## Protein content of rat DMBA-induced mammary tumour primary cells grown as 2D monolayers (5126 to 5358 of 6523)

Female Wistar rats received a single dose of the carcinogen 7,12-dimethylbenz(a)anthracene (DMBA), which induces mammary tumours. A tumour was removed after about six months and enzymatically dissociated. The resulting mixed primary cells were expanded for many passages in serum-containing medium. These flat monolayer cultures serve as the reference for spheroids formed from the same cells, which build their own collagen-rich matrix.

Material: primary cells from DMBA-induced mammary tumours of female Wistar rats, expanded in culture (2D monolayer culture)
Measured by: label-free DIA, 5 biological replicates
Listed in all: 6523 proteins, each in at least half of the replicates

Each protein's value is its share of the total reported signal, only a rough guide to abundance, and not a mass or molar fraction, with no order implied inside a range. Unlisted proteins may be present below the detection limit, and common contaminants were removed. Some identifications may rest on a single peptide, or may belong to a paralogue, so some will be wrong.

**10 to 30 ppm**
Gene	Protein id
Abl1	E9PT20
Acat2l1	A0A0G2JUB4
Adam19	D3ZPM7
Alg10b	O88788
Anapc7	D3ZIT4
Ankrd44	A0A8I6AGL0
Appl2	B4F779
Armcx1	Q5U310
Asnsd1	D3ZWR3
Atg101	Q6AY69
Atp2b3	Q64568
Bcl2l1	P53563
Becn1	Q91XJ1
Birc2	Q6P6S1
Bphl	F7FBS0
Bud23	B1H275
C4	P08649
Cdk7	P51952
Cep131	D4AEL8
Csgalnact2	D4A5Z0
Cyb5r4	Q68EJ0
Ddhd2	A0A8I6AUM0
Dhx57	A0A0G2JZH9
Dnajc19	A0A8I5ZWI8
Dnajc24	F1M2S2
Dusp23	D3ZRL3
Eapp	B5DF09
Ercc4	A0A0G2K855
Fbxo4	D3ZIH4
Fmn1	D4A4Y9
Ftsj1	D3ZZA1
Ftsj3	Q5RJT2
Fzd2	Q08464
Gls2	P28492
Gnl2	Q4KLJ3
Golph3l	Q66H74
Gtpbp4	Q99P77
Helz2	D4ADC2
Hsdl1	Q4V8B7
Ifi44	D3ZAF8
Ikbkg	Q6TMG5
Il1r1	Q02955
Inpp5b	D4A2N2
Ints4	D3ZZQ6
Ipo8	A0A0G2K6J6
Jun	P17325
Kifap3	A0A8I5ZXB9
Lig1	Q9JHY8
Lpl	Q06000
Mark2	O08679
Mgat3	Q02527
Mknk1	Q4G050
Mocs2	Q6AY59
Mon1b	A0A8I6G3S1
Morc2	D4A2C4
N6amt1	D4ACA2
Nat10	G3V752
Nbr1	Q501R9
Ninj1	P70617
Nubpl	D3ZFQ3
Pafah2	P83006
Patl1	B5DF93
Pdcd2	P47816
Pex7	Q498S5
Phospho1	G3V6P4
Pign	E9PTA5
Pkp1	D3ZY51
Ppm1h	Q5M821
Prim2	O89044
Pts	P27213
Pus3	B0BN58
Pxylp1	Q66H78
Rbm15	M0R3Z8
Rnf185	Q568Y3
Rprd2	A0A8I6AHR3
Scara5	D4A213
Sdad1	Q5XIQ5
Sh2b1	Q62985
Sharpin	Q9EQL9
Slc2a3	Q07647
Slfn2	A0A096MJK8
Smarcd2	O54772
Tbpl1	A0A8I6A122
Tcaf2c	M0RBL7
Tdp2	Q3T1H5
Tecpr1	Q3ZBA0
Telo2	D3ZQ30
Tmem209	Q68FR5
Triap1	D3ZY71
Trmu	B1WC37
Tubgcp6	D4A709
Vps50	F1LSG8
Wdfy2	A0A0G2K8S4
Zfand2b	Q4KLG9
Zfyve21	D3ZVP7

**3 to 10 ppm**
Gene	Accession
AABR07021465.2	A0A8I6AQI9
Abhd4	A0A8I6ADA8
Adss1	M0R629
Afdn	O35889
Ank2	F1LM42
Arhgap31	D4A987
Atat1	Q6MG11
Atrn	Q99J86
Bag4	A0A8I6AP78
Bnip3l	Q4G086
C1h11orf98	D4AAM1
Cadm4	Q1WIM1
Camkk1	P97756
Ccbe1	A0A8I6AR48
Cdc37l1	Q5XIC3
Cdkal1	F1LV76
Chka	Q01134
Clasrp	Q5HZB6
Cln5	A0A1W2Q672
Cmas	P69060
Cnot11	B0BNA9
Cntnap1	P97846
Crnkl1	P63155
Ctso	A0A8I6APT4
Cwc22	A0A8I6GJW5
Dchs1	D4ACX8
Ddx24	A0A8I6AFW4
Dusp19	D4A8F3
Ecm1	Q62894
Elp4	F1M7K9
Endog	Q3V5X8
Ercc3	Q4G005
Fam241b	M0R549
Fam76a	D3ZEU8
Fblim1	F7FP13
Fbn2	F1M5Q4
Fbxo3	D4ABP9
Gfpt2	Q4KMC4
Gins2	D3ZSY6
Gpam	P97564
Grk2	P26817
Gtf2h1	A0A0G2JWQ0
Gtf3c5	A1L1K6
Hdac8	B1WC68
Hdhd3	B2RYT7
Hlcs	A0A8I6A968
Hpf1	D3ZMN2
Hpse	Q71RP1
Ifi44l	M0R4J5
Ift25	B1WC57
Ik	Q66HG8
Ilrun	A0A8J8XEJ8
Itga6	G3V667
Kidins220	Q9EQG6
Kif13b	A0A0G2K8Z9
Klhl11	D3ZPJ1
Knl1	D3Z896
Lipa	Q64194
Lmf1	A0A8I6ABF2
Lrch4	E9PSW6
Lrmda	A0A8I6GL34
Lrrc15	Q8R5M3
Lrsam1	A0A8I6AEY5
Ltbp3	A0A8I6AVC5
Magi3	Q9JK71
Man1c1	D3Z979
Map3k4	A0A8I5ZUS1
Mapkapk5	F1LN87
Med22	A0JPN6
Mex3d	A0A1B0GWR7
Mff	Q4KM98
Mical2	D4A1F2
Mief1	Q5XIS8
Mmgt2	Q6P719
Mmp11	Q499S5
Mrps17	D3ZTR1
Mrps24	A9UMV2
Nbeal1	A0A8I5ZZR5
Ndel1	Q78PB6
Nipa1	F1M5J3
Nrk	F1LZB6
Olfml3	B0BNI5
Oxsm	G3V6R7
Parp16	Q5U2Q4
Paxbp1	D4A8C8
Pdp2	O88484
Pear1	E9PTZ1
Plxna1	A0A8I6AGW9
Ppp6r2	A0A0G2JV49
Prkdc	D3ZTN0
Pus1	Q4KM92
Pyurf	Q5U1Z8
Q6AXM9	Q6AXM9
Rab27b	Q99P74
Raph1	A0A8I6A272
Rbms3	A0A8I6GKY7
RGD1305184	D4A2T4
Riox1	D3ZU57
Rnf20	D3ZYQ9
Rnf31	E9PU29
Rps6kc1	A0A0G2KB60
Rpusd2	D4ACD4
Saal1	Q7TP01
Sdc2	P34900
Sh3bp1	D3ZFJ3
Shoc2	Q6AYI5
Slc27a3	D3ZJA9
Slc41a2	D4A7D4
Snx11	D4A3W4
Snx21	A0A8I5ZZC7
Snx8	D3ZUJ9
Ss18	D4ABC5
Ssc5d	D3ZPK4
Stard5	D3ZN38
Stx2	P50279
Tab2	Q5U303
Tbc1d10a	F7EVS3
Tfb1m	Q811P6
Them6	Q5XIE1
Timmdc1	Q6AY94
Tjp2	A0A8I6ALD4
Tmem219	A0A8I6AHK8
Tmem68	D3ZF19
Tomm40l	A4F267
Tor2a	Q6AYR4
Tpst1	Q3KR92
Ttc39c	Q0VGK2
Ttc5	Q5BK48
Unk	D3ZV40
Usf2	Q63665
Utp3	Q6AXX4
Vegfd	O35251
Wars2	F1M8H2
Wdcp	A0A8I6A4H8
Xpc	D4A3D8
Yae1	D4AEK7
Zdhhc17	E9PTT0
Zfp638	D4A0U3